Gemcitabine plus JNK-IN-8 versus gemcitabine alone in human A375 melanoma cells

This comparison asks what adding the covalent JNK inhibitor JNK-IN-8 (5 µM) does to A375 melanoma cells that are also receiving 20 nM gemcitabine for 24 hours. Gemcitabine causes replication stress and activates the JNK–c-Jun stress pathway. Blocking JNK was reported to improve cell survival under gemcitabine.

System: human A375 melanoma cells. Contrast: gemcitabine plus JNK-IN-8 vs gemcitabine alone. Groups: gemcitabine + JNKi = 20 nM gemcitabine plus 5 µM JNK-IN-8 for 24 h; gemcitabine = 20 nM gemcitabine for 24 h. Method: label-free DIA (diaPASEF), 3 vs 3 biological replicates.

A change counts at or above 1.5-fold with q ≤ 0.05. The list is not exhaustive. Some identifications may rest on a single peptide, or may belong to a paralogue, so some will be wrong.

Of 6262 proteins compared, 89 were higher and 76 lower in “gemcitabine + JNKi” than in “gemcitabine”.

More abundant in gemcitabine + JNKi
symbol	protein	fold_change	same_direction_in
CDKN1C	Cyclin-dependent kinase inhibitor 1C	3.7x	3/3
HMGCS1	Hydroxymethylglutaryl-CoA synthase, cytoplasmic	3.7x	3/3
FAM3A	Protein FAM3A	2.9x	3/3
FDFT1	Squalene synthase	2.8x	3/3
ST8SIA4	CMP-N-acetylneuraminate-poly-alpha-2,8-sialyltransferase	2.8x	3/3
APLP2	Amyloid beta precursor like protein 2	2.6x	3/3
AAGAB	Alpha- and gamma-adaptin-binding protein p34	2.5x	3/3
MSMO1	Methylsterol monooxygenase 1	2.5x	3/3
H1-10	Histone H1.10	2.5x	3/3
ZNF195	Zinc finger protein 195	2.4x	3/3
MTPN	Myotrophin	2.4x	3/3
MAF	Transcription factor Maf	2.3x	3/3
SLC6A6	Sodium- and chloride-dependent taurine transporter	2.2x	3/3
APP	Amyloid-beta precursor protein	2.2x	3/3
ATF7	Cyclic AMP-dependent transcription factor ATF-7	2.2x	3/3
MATK	Megakaryocyte-associated tyrosine-protein kinase	2.1x	2/2
PRSS23	Serine protease 23	2.1x	3/3
VGF	Neurosecretory protein VGF	2.1x	3/3
ZRANB3	DNA annealing helicase and endonuclease ZRANB3	2.1x	3/3
APOE	Apolipoprotein E	2.1x	3/3
IL13RA1	Interleukin-13 receptor subunit alpha-1	2x	3/3
MSANTD2	Myb/SANT-like DNA-binding domain-containing protein 2	2x	2/2
NCR3LG1	Natural cytotoxicity triggering receptor 3 ligand 1	2x	3/3
ENSA	Alpha-endosulfine	2x	3/3
TGOLN2	Trans-Golgi network integral membrane protein 2	2x	3/3
CLEC2B	C-type lectin domain family 2 member B	1.9x	2/2
SDC2	Syndecan-2	1.9x	3/3
CDH13	Cadherin-13	1.9x	3/3
FAM234A	Protein FAM234A	1.9x	3/3
TFAP2B	Transcription factor AP-2-beta	1.9x	3/3
HSD17B7	3-keto-steroid reductase/17-beta-hydroxysteroid dehydrogenase 7	1.9x	3/3
TMEM248	Transmembrane protein 248	1.9x	3/3
PLPP6	Polyisoprenoid diphosphate/phosphate phosphohydrolase PLPP6	1.9x	2/2
SDC4	Syndecan-4	1.9x	3/3
PDE3A	cGMP-inhibited 3',5'-cyclic phosphodiesterase 3A	1.9x	3/3
SFRP1	Secreted frizzled-related protein 1	1.9x	3/3
RPS15	Small ribosomal subunit protein uS19	1.8x	3/3
C19orf53	Leydig cell tumor 10 kDa protein homolog	1.8x	3/3
ELF2	ETS-related transcription factor Elf-2	1.8x	3/3
ACSS2	Acetyl-coenzyme A synthetase, cytoplasmic	1.8x	3/3
MVK	Mevalonate kinase	1.8x	3/3
H2BC1	Histone H2B type 1-A	1.8x	3/3
GRN	Progranulin	1.8x	3/3
MVD	Diphosphomevalonate decarboxylase	1.8x	3/3
H2BC18	Histone H2B type 2-F	1.8x	3/3
LDLR	Low-density lipoprotein receptor	1.8x	3/3
PJA2	E3 ubiquitin-protein ligase Praja-2	1.8x	3/3
SUN2	SUN domain-containing protein 2	1.8x	3/3
RETREG1	Reticulophagy regulator 1	1.8x	3/3
TBX2	T-box transcription factor TBX2	1.7x	3/3
ZFX	Zinc finger X-chromosomal protein	1.7x	3/3
SREBF2	Sterol regulatory element-binding protein 2	1.7x	3/3
GPCPD1	Glycerophosphocholine phosphodiesterase GPCPD1	1.7x	3/3
S100P	Protein S100-P	1.7x	3/3
HLA-E	HLA class I histocompatibility antigen, alpha chain E	1.7x	3/3
UMAD1	UBAP1-MVB12-associated (UMA)-domain containing protein 1	1.7x	3/3
PBXIP1	Pre-B-cell leukemia transcription factor-interacting protein 1	1.7x	3/3
KDM5B	Lysine-specific demethylase 5B	1.7x	3/3
PRRX1	Paired mesoderm homeobox protein 1	1.7x	3/3
LSS	Lanosterol synthase	1.7x	3/3
SERF2	Small EDRK-rich factor 2	1.7x	3/3
ATXN1	Ataxin-1	1.7x	3/3
CDKN2C	Cyclin-dependent kinase 4 inhibitor C	1.6x	3/3
AKR1C2	Aldo-keto reductase family 1 member C2	1.6x	3/3
CKS2	Cyclin-dependent kinases regulatory subunit 2	1.6x	3/3
IRS2	Insulin receptor substrate 2	1.6x	3/3
DAG1	Dystroglycan 1	1.6x	3/3
RPL26	Large ribosomal subunit protein uL24	1.6x	3/3
CD276	CD276 antigen	1.6x	3/3
ZKSCAN4	Zinc finger protein with KRAB and SCAN domains 4	1.6x	3/3
MAP1LC3A	Microtubule-associated protein 1 light chain 3 alpha	1.6x	3/3
CADM1	Cell adhesion molecule 1	1.6x	3/3
TMX2	Thioredoxin-related transmembrane protein 2	1.6x	3/3
SNCA	Alpha-synuclein	1.6x	3/3
ZNF22	Zinc finger protein 22	1.6x	3/3
GABARAPL2	Gamma-aminobutyric acid receptor-associated protein-like 2	1.6x	3/3
ADGRG1	Adhesion G-protein coupled receptor G1	1.6x	3/3
CYP51A1	Lanosterol 14-alpha demethylase	1.6x	3/3
IDI1	Isopentenyl-diphosphate Delta-isomerase 1	1.6x	3/3
SLC39A6	Zinc transporter ZIP6	1.6x	3/3
NOP10	H/ACA ribonucleoprotein complex subunit 3	1.6x	3/3
ERMP1	Endoplasmic reticulum metallopeptidase 1	1.5x	3/3
ADGRE5	Adhesion G protein-coupled receptor E5	1.5x	3/3
DUSP4	Dual specificity protein phosphatase 4	1.5x	3/3
LAMP1	Lysosome-associated membrane glycoprotein 1	1.5x	3/3
NSDHL	Sterol-4-alpha-carboxylate 3-dehydrogenase, decarboxylating	1.5x	3/3
N4BP2L2	NEDD4-binding protein 2-like 2	1.5x	3/3
B4GALT5	Beta-1,4-galactosyltransferase 5	1.5x	3/3
H1-5	Histone H1.5	1.5x	3/3

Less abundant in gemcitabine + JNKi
gene	protein	fold_change	same_direction_in
SMTN	Smoothelin	4.2x	3/3
RRM2	Ribonucleoside-diphosphate reductase subunit M2	3.6x	3/3
TK1	Thymidine kinase, cytosolic	3.3x	3/3
ANLN	Anillin	3.2x	3/3
JUN	Transcription factor Jun	3.1x	3/3
TACC3	Transforming acidic coiled-coil-containing protein 3	2.8x	3/3
CKAP2L	Cytoskeleton-associated protein 2-like	2.8x	3/3
CKAP2	Cytoskeleton-associated protein 2	2.6x	3/3
CLSPN	Claspin	2.5x	3/3
PCLAF	PCNA-associated factor	2.5x	3/3
GTSE1	G2 and S phase-expressed protein 1	2.5x	3/3
BLM	RecQ-like DNA helicase BLM	2.5x	3/3
SGO1	Shugoshin 1	2.4x	3/3
CCNB1	G2/mitotic-specific cyclin-B1	2.4x	3/3
CDCA5	Sororin	2.4x	3/3
KIF11	Kinesin-like protein KIF11	2.4x	3/3
NGFR	Tumor necrosis factor receptor superfamily member 16	2.4x	3/3
FOSB	Protein FosB	2.3x	3/3
TAGLN3	Transgelin-3	2.1x	3/3
SGO2	Shugoshin 2	2.1x	2/2
KIF2C	Kinesin-like protein KIF2C	2x	3/3
SEMA7A	Semaphorin-7A	2x	2/2
MYBL2	Myb-related protein B	2x	3/3
TROAP	Tastin	2x	3/3
CAV1	Caveolin-1	1.9x	3/3
GMNN	Geminin	1.9x	3/3
FHL3	Four and a half LIM domains protein 3	1.9x	3/3
SHCBP1	SHC SH2 domain-binding protein 1	1.8x	3/3
SKA3	Spindle and kinetochore-associated protein 3	1.8x	3/3
CSRP2	Cysteine and glycine-rich protein 2	1.8x	3/3
TPX2	Targeting protein for Xklp2	1.8x	3/3
BRCA1	Breast cancer type 1 susceptibility protein	1.8x	2/2
TOP2A	DNA topoisomerase 2-alpha	1.8x	3/3
PRC1	Protein regulator of cytokinesis 1	1.8x	3/3
SFN	14-3-3 protein sigma	1.8x	3/3
CCP110	Centriolar coiled-coil protein of 110 kDa	1.8x	3/3
INCENP	Inner centromere protein	1.8x	3/3
KIFC1	Kinesin-like protein KIFC1	1.7x	3/3
NEXN	Nexilin	1.7x	3/3
NCKAP5L	Nck-associated protein 5-like	1.7x	3/3
KRT8	Keratin, type II cytoskeletal 8	1.7x	3/3
UBE2S	Ubiquitin-conjugating enzyme E2 S	1.7x	3/3
ECM1	Extracellular matrix protein 1	1.6x	3/3
KIF22	Kinesin-like protein KIF22	1.6x	3/3
SYNPO	Synaptopodin	1.6x	3/3
KRT18	Keratin, type I cytoskeletal 18	1.6x	3/3
TRIP6	Thyroid receptor-interacting protein 6	1.6x	3/3
AFAP1L2	Actin filament-associated protein 1-like 2	1.6x	3/3
GPRIN1	G protein-regulated inducer of neurite outgrowth 1	1.6x	3/3
TOE1	Target of EGR1 protein 1	1.6x	3/3
VSIR	V-type immunoglobulin domain-containing suppressor of T-cell activation	1.6x	3/3
RBMS2	RNA-binding motif, single-stranded-interacting protein 2	1.6x	3/3
CDCA8	Borealin	1.6x	3/3
PIMREG	Protein PIMREG	1.6x	3/3
CHAF1B	Chromatin assembly factor 1 subunit B	1.6x	3/3
MKI67	Proliferation marker protein Ki-67	1.6x	3/3
FAS	Tumor necrosis factor receptor superfamily member 6	1.6x	3/3
TERF2	Telomeric repeat-binding factor 2	1.5x	3/3
PLAT	Tissue-type plasminogen activator	1.5x	3/3
CDCA3	Cell division cycle-associated protein 3	1.5x	3/3
CENPF	Centromere protein F	1.5x	3/3
RAD51AP1	RAD51-associated protein 1	1.5x	3/3
DSCC1	Sister chromatid cohesion protein DCC1	1.5x	3/3
MAFF	Transcription factor MafF	1.5x	3/3
CKB	Creatine kinase B-type	1.5x	3/3
LAD1	Ladinin-1	1.5x	3/3

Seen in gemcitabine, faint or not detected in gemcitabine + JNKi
gene	protein_name	replicates_detected
SKP2	S-phase kinase-associated protein 2	3/3
PRKAB2	5'-AMP-activated protein kinase subunit beta-2	3/3
ACTMAP	Actin maturation protease	3/3
CYLD	Ubiquitin carboxyl-terminal hydrolase CYLD	3/3
RIGI	Antiviral innate immune response receptor RIG-I	3/3
COX15	Heme A synthase COX15	3/3
POLE	DNA polymerase epsilon catalytic subunit A	3/3
PIK3CD	Phosphatidylinositol 4,5-bisphosphate 3-kinase catalytic subunit delta isoform	3/3
CEP20	Centrosomal protein 20	3/3
TLE1	Transducin-like enhancer protein 1	3/3

JUN is lower with the inhibitor, consistent with c-Jun driving its own transcription once JNK activates it. Many S-phase and mitotic proteins, including RRM2, TK1, CCNB1, KIF11 and PCLAF, are lower as well. Cholesterol-synthesis enzymes such as HMGCS1, FDFT1 and MSMO1 are higher, a response that JNK-IN-8 also produces on its own.